Arabidopsis thaliana Protein IQ-DOMAIN 29 (IQD29)

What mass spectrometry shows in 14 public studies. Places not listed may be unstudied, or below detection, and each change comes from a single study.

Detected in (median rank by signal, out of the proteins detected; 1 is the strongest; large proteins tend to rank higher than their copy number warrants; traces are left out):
cell suspension culture | rank 1400 of 4800 (1 study)
whole plant | rank 3100 of 10000 (1 study)
seedling | rank 2300 of 4700 (4 studies, 1100 to 3000)
cultured cells | rank 1800 of 2800 (1 study)
mature pollen | rank 2400 of 3700 (1 study)
root | rank 3600 of 7800 (2 studies, 2300 to 5000)
seed | rank 4900 of 7800 (1 study)

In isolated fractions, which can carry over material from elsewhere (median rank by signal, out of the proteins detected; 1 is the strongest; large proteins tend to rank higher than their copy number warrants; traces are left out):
seed, polysomes | rank 1300 of 6400 (1 study)

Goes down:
seeds of Arabidopsis thaliana accession Cvi-0 vs seeds of Arabidopsis thaliana accession Col-0 | Cvi-0 vs Col-0, imbibed seeds, monosomal fraction | 2.2× (n=3)
Arabidopsis thaliana cell suspension cultures | light-grown vs dark-grown | 2.6× (n=4)
Arabidopsis thaliana plants | nitrogen starvation vs control with nitrogen, in atg7 knockout | quantified only in atg7 control (n=4)

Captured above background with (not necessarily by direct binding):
anti-GFP pull-downs from nuclear extracts of induced inflorescences of Arabidopsis thaliana pSPL:SPL-GFP pAP1:AP1-GR ap1 cal plants at 9 days after induction vs nuclear extracts of induced inflorescences of Arabidopsis thaliana pSPL:SPL-GFP pAP1:AP1-GR ap1 cal plants at 9 days after induction | SPL-GFP anti-GFP pull-down vs input | 3.9× (n=4)

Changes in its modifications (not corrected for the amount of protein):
S469 and/or S470 phosphorylation (A0A1P8B0B7): Arabidopsis thaliana suspension cell cultures | phosphate vs phosphate-starved | 4.5× lower (n=4)